Title: Kdm5b – Lysine-specific demethylase 5B, Rattus norvegicus

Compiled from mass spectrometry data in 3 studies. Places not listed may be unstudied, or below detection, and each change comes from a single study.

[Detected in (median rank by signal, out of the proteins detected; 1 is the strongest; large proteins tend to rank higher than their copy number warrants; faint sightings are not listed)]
- heart primordium [no. 1500 of 7200 (1 study)]
- primitive heart tube [no. 3200 of 7100 (1 study)]
- INS-1E cells [no. 6700 of 10000 (1 study)]

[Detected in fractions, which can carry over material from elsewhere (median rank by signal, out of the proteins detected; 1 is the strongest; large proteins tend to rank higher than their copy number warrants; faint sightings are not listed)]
- INS-1E cells, nucleus [no. 2400 of 9300 (1 study)]

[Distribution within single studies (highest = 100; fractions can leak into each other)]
- fractions of INS-1E cells: nucleus 100, whole 10, membranes 9, cytoplasm 9

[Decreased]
- thapsigargin 200 nM (16 h) vs untreated, in rat INS-1E insulinoma cells: 1.5× (n=2)
- thapsigargin 200 nM (24 h) vs untreated, in rat INS-1E insulinoma cells: 1.4× (n=2)

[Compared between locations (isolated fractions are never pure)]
- nucleus vs total lysate, in Rattus norvegicus INS-1E cells: 8.9× higher (n=3)